Title: RNA helicase (bat1), Danio rerio

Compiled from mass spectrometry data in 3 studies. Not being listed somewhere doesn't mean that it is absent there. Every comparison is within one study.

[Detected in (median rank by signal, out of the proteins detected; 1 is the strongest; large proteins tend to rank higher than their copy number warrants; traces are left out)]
  embryo  rank 630 of 7700 (1 study)
  liver  rank 2100 of 5200 (1 study)
  larva  rank 3000 of 6000 (1 study)